## putative neural cell adhesion molecule l1, partial (A0A131Y8R2) in Ixodes ricinus

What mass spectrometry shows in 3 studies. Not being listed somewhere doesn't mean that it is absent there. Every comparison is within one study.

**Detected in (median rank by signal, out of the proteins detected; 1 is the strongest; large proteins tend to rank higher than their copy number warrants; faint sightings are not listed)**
midgut  rank 110 of 800 (3 studies, 29 to 140)

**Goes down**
5 days of feeding vs unfed [midgut of adult female Ixodes ricinus ticks]: 9.9x (n=3)
11 days after detachment vs unfed [midgut of adult female Ixodes ricinus ticks]: quantified only in Unfed (n=3)